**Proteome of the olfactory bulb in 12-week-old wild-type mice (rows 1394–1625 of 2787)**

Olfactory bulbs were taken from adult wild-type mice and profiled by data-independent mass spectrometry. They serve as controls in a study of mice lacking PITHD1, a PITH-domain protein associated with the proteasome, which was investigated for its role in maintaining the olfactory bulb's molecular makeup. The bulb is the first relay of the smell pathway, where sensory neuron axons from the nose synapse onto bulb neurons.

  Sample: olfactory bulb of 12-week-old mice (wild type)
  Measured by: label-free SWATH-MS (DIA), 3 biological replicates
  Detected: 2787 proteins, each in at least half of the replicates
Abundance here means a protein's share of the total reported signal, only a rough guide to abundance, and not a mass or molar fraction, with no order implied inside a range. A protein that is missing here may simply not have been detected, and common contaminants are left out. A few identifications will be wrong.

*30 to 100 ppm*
symbol,protein
Abcb7,"Iron-sulfur clusters transporter ABCB7, mitochondrial"
Acox1,Peroxisomal acyl-coenzyme A oxidase 1
Adprs,ADP-ribosylhydrolase ARH3
Afg3l2,Mitochondrial inner membrane m-AAA protease component AFG3L2
Anpep,Aminopeptidase N
Anxa3,Annexin A3
Anxa7,Annexin
Ap1m1,AP-1 complex subunit mu-1
Aprt,Adenine phosphoribosyltransferase
Arf6,ADP-ribosylation factor 6
Arhgef2,Guanine nucleotide exchange factor H1 (Rho guanine nucleotide exchange factor 2)
Arhgef9,Rho guanine nucleotide exchange factor 9
Armc1,Armadillo repeat-containing protein 1
Armc10,Armadillo repeat-containing protein 10
Atad1,Outer mitochondrial transmembrane helix translocase
Atg3,Ubiquitin-like-conjugating enzyme ATG3
Atp6v1g2,V-type proton ATPase subunit G
Bax,Apoptosis regulator BAX
Bcl2l13,Bcl-2-like protein 13
Bclaf1,Bcl-2-associated transcription factor 1
Bzw1,Basic leucine zipper and W2 domain-containing protein 1
C2cd2l,Phospholipid transfer protein C2CD2L
Casp3,Caspase-3
Cbr3,Carbonyl reductase [NADPH] 3
Cbx1,Chromobox protein homolog 1
Cdipt,CDP-diacylglycerol--inositol 3-phosphatidyltransferase (EC 2.7.8.11)
Cds2,Phosphatidate cytidylyltransferase 2
Cep170,Centrosomal protein of 170 kDa
Cfap36,Cilia- and flagella-associated protein 36
Ciapin1,Anamorsin
Ckm,Creatine kinase M-type
Cmbl,Carboxymethylenebutenolidase homolog
Cnpy2,Protein canopy homolog 2
Comt,Catechol O-methyltransferase
Copz1,Coatomer subunit zeta-1
Cplx2,Complexin-2
Cpne1,Copine-1
Cpsf6,Cleavage and polyadenylation specificity factor subunit 6
Ctbp2,C-terminal-binding protein 2 (Ctbp2 protein)
Ctnnd1,Catenin delta-1
Ctnnd2,Catenin delta-2 (Ctnnd2 protein)
Cyb5a,Cytochrome b5
Cyria,CYFIP-related Rac1 interactor A
Ddah2,Putative hydrolase DDAH2
Ddx3x,ATP-dependent RNA helicase DDX3X
Ddx42,ATP-dependent RNA helicase DDX42
Ddx6,Probable ATP-dependent RNA helicase DDX6
Dgkb,Diacylglycerol kinase beta
Dhdh,"Trans-1,2-dihydrobenzene-1,2-diol dehydrogenase"
Dhrs1,Dehydrogenase/reductase SDR family member 1
Dhrs4,Dehydrogenase/reductase SDR family member 4
Dpy30,Protein dpy-30 homolog
Dtd1,D-aminoacyl-tRNA deacylase 1
Dusp3,Dual specificity protein phosphatase (EC 3.1.3.16) (EC 3.1.3.48)
Echdc1,Ethylmalonyl-CoA decarboxylase
Ehd1,EH domain-containing protein 1
Eif2s1,Eukaryotic translation initiation factor 2 subunit 1
Eif2s3x,"Eukaryotic translation initiation factor 2 subunit 3, X-linked"
Eif3i,Eukaryotic translation initiation factor 3 subunit I
Elmo2,Engulfment and cell motility protein 2
Emc1,ER membrane protein complex subunit 1
Endod1,Endonuclease domain-containing 1 protein
Evl,Ena/VASP-like protein (Ena/vasodilator-stimulated phosphoprotein-like)
Exoc8,Exocyst complex component 8
Fah,Fumarylacetoacetase
Fam177a1,Protein FAM177A1
Fech,"Ferrochelatase, mitochondrial"
Fn3krp,Ketosamine-3-kinase
Fstl5,Follistatin-related protein 5
G3bp1,Ras GTPase-activating protein-binding protein 1
Galk1,Galactokinase
Gapvd1,GTPase-activating protein and VPS9 domain-containing protein 1
Gc,Vitamin D-binding protein
Ggt7,Glutathione hydrolase 7
Gna13,Guanine nucleotide-binding protein subunit alpha-13
Gpr158,Metabotropic glycine receptor
Grcc10,Protein C10
Grin1,"Glutamate receptor ionotropic, NMDA 1 (N-methyl-D-aspartate receptor subunit NR1)"
Grk2,Beta-adrenergic receptor kinase 1
Gsto1,Glutathione S-transferase omega-1
Hacd3,Very-long-chain (3R)-3-hydroxyacyl-CoA dehydratase 3
Hebp1,Heme-binding protein 1
Hepacam,Hepatic and glial cell adhesion molecule
Hexa,Beta-hexosaminidase subunit alpha
Hint2,Adenosine 5'-monophosphoramidase HINT2
Hmgb3,High mobility group protein B3
Hnrnpul1,Heterogeneous nuclear ribonucleoprotein U-like protein 1
Hsdl2,Hydroxysteroid dehydrogenase-like protein 2
Hspbp1,Hsp70-binding protein 1
Impact,Protein IMPACT
Impdh1,Inosine-5'-monophosphate dehydrogenase (IMP dehydrogenase) (IMPD) (IMPDH) (EC 1.1.1.205)
Itsn1,Intersectin-1
Jpt1,Jupiter microtubule associated homolog 1
Kctd16,BTB/POZ domain-containing protein KCTD16
Kif5c,Kinesin heavy chain isoform 5C
Kpna4,Importin subunit alpha-3
Lcmt1,Leucine carboxyl methyltransferase 1 (EC 2.1.1.233)
Lcp1,Plastin-2
Llgl1,Lethal(2) giant larvae protein homolog 1
Lrpap1,Alpha-2-macroglobulin receptor-associated protein
Lrrc47,Leucine-rich repeat-containing protein 47
Lsm8,U6 snRNA-associated Sm-like protein LSm8
Luc7l,Putative RNA-binding protein Luc7-like 1
Lyst,Lysosomal-trafficking regulator
Man2c1,Alpha-mannosidase (EC 3.2.1.24)
Marcksl1,MARCKS-related protein
Mars1,"Methionine--tRNA ligase, cytoplasmic (EC 6.1.1.10) (Methionyl-tRNA synthetase)"
Mat2a,S-adenosylmethionine synthase isoform type-2
Mfn2,Mitofusin-2
Micu3,"Calcium uptake protein 3, mitochondrial"
Mtfr1l,Mitochondrial fission regulator 1-like
Mthfd1l,"Monofunctional C1-tetrahydrofolate synthase, mitochondrial"
Mtor,Serine/threonine-protein kinase mTOR
Mup14,Major urinary protein 12 (Major urinary protein 14)
Nae1,NEDD8-activating enzyme E1 regulatory subunit
Ncoa5,Nuclear receptor coactivator 5
Ncstn,Nicastrin
Ndufb6,NADH dehydrogenase [ubiquinone] 1 beta subcomplex subunit 6
Ndufb7,NADH dehydrogenase [ubiquinone] 1 beta subcomplex subunit 7
Ndufb9,NADH dehydrogenase [ubiquinone] 1 beta subcomplex subunit 9
Ndufc2,NADH dehydrogenase [ubiquinone] 1 subunit C2
Nebl,LIM zinc-binding domain-containing Nebulette
Nf1,Neurofibromin
Nid2,Nidogen-2
Nit1,Deaminated glutathione amidase
Nlgn3,Neuroligin-3
Nln,"Neurolysin, mitochondrial"
Nolc1,Nucleolar and coiled-body phosphoprotein 1
Nt5c2,Cytosolic purine 5'-nucleotidase
Nucks1,Nuclear ubiquitous casein and cyclin-dependent kinase substrate 1
Nudt2,Bis(5'-nucleosyl)-tetraphosphatase [asymmetrical]
Ociad2,OCIA domain-containing protein 2
Omg,Oligodendrocyte-myelin glycoprotein
Osbpl8,Oxysterol-binding protein-related protein 8
Paip1,Polyadenylate-binding protein-interacting protein 1
Pde6d,"Retinal rod rhodopsin-sensitive cGMP 3',5'-cyclic phosphodiesterase subunit delta"
Pdk3,"[Pyruvate dehydrogenase (acetyl-transferring)] kinase isozyme 3, mitochondrial"
Pef1,Peflin
Pepd,Xaa-Pro dipeptidase
Phyhip,Phytanoyl-CoA hydroxylase-interacting protein
Pin1,Peptidyl-prolyl cis-trans isomerase NIMA-interacting 1
Pitpnm1,Membrane-associated phosphatidylinositol transfer protein 1
Plaa,Phospholipase A-2-activating protein
Pld3,5'-3' exonuclease PLD3
Plg,Plasminogen
Plxnb2,Plexin-B2
Pmpca,Mitochondrial-processing peptidase subunit alpha
Pnn,Pinin
Ppfia3,Liprin-alpha-3
Ppm1g,Protein phosphatase 1G
Ppp2r5a,Serine/threonine-protein phosphatase 2A 56 kDa regulatory subunit alpha isoform
Ppp2r5e,Serine/threonine-protein phosphatase 2A 56 kDa regulatory subunit
Praf2,PRA1 family protein 2
Prepl,Prolyl endopeptidase-like
Prkaca,cAMP-dependent protein kinase catalytic subunit alpha
Prkcb,Protein kinase C beta type
Psme2,Proteasome activator complex subunit 2
Ptbp1,Polypyrimidine tract-binding protein 1
Ptpn11,Tyrosine-protein phosphatase non-receptor type 11
Ptprs,Receptor-type tyrosine-protein phosphatase S
Pycr3,Pyrroline-5-carboxylate reductase 3
Rab18,Ras-related protein Rab-18
Rab21,Ras-related protein Rab-21
Rab3gap2,Rab3 GTPase-activating protein non-catalytic subunit
Rab4b,Ras-related protein Rab-4B
Rabep1,Rab GTPase-binding effector protein 1
Rabl2,Rab-like protein 2A
Rabl6,Rab-like protein 6
Rbm10,RNA-binding protein 10
Rbp1,Retinol-binding protein 1
Rgs7,Regulator of G-protein-signaling 7 (Rgs7 protein)
Rhot1,Mitochondrial Rho GTPase 1
Rmdn3,Regulator of microtubule dynamics protein 3
Rnmt,mRNA cap guanine-N(7) methyltransferase
Rpl10a,Ribosomal protein
Rpl15,Large ribosomal subunit protein eL15
Rpl26,60S ribosomal protein L26
Rpl31,Large ribosomal subunit protein eL31
Rpl8,Large ribosomal subunit protein uL2
Rps13,Small ribosomal subunit protein uS15
Rps19,Small ribosomal subunit protein eS19
RtcA,RNA 3'-terminal phosphate cyclase
Rwdd1,RWD domain-containing protein 1
Sacm1l,Phosphatidylinositol-3-phosphatase SAC1
Sccpdh,Saccharopine dehydrogenase-like oxidoreductase
Sec14l3,SEC14-like 3 (S. cerevisiae) (SEC14-like lipid-binding 3)
Sec23a,Protein transport protein SEC23
Serpina1d,Alpha-1-antitrypsin 1-4
Serpinb1a,Leukocyte elastase inhibitor A
Sgip1,SH3-containing GRB2-like protein 3-interacting protein 1
Shank2,SH3 and multiple ankyrin repeat domains protein 2
Shmt2,"Serine hydroxymethyltransferase, mitochondrial"
Skic8,Superkiller complex protein 8
Slc1a4,Neutral amino acid transporter A
Slc25a1,"Tricarboxylate transport protein, mitochondrial"
Slc25a27,Mitochondrial uncoupling protein 4
Slc2a3,"Solute carrier family 2, facilitated glucose transporter member 3"
Smc3,Structural maintenance of chromosomes protein 3
Snrpa1,U2 small nuclear ribonucleoprotein A'
Snrpd1,Small nuclear ribonucleoprotein Sm D1
Snx1,Sorting nexin-1
Snx6,Sorting nexin-6
Sord,Sorbitol dehydrogenase
Srsf10,Serine/arginine-rich splicing factor 10
Ssbp1,"Single-stranded DNA-binding protein, mitochondrial"
Syt7,Synaptotagmin-7
Tbc1d24,TBC1 domain family member 24
Tbcd,Tubulin-specific chaperone D
Timm29,Mitochondrial import inner membrane translocase subunit Tim29
Timm50,Mitochondrial import inner membrane translocase subunit TIM50
Timm8a1,Mitochondrial import inner membrane translocase subunit Tim8 A
Tiprl,TIP41-like protein
Tmem11,"Transmembrane protein 11, mitochondrial"
Tra2a,Transformer-2 protein homolog alpha
Trim3,Tripartite motif-containing protein 3
Trio,Triple functional domain protein
Ttc7b,Tetratricopeptide repeat protein 7B
Tubg1,Tubulin gamma-1 chain
Uap1l1,UDP-N-acetylhexosamine pyrophosphorylase-like protein 1
Uba6,Ubiquitin-like modifier-activating enzyme 6
Ube2z,Ubiquitin-conjugating enzyme E2 Z
Ubr4,E3 ubiquitin-protein ligase UBR4
Uchl5,Ubiquitin carboxyl-terminal hydrolase isozyme L5
Uggt1,UDP-glucose:glycoprotein glucosyltransferase 1
Vcpip1,Ubiquitinyl hydrolase 1 (EC 3.4.19.12)
Vta1,Vacuolar protein sorting-associated protein VTA1 homolog
Vwa5a,von Willebrand factor A domain-containing protein 5A
Vwa8,von Willebrand factor A domain-containing protein 8
Wdr35,WD repeat-containing protein 35
Wdr77,Methylosome protein WDR77
Wnk2,Non-specific serine/threonine protein kinase (EC 2.7.11.1)
Zc2hc1a,Zinc finger C2HC domain-containing protein 1A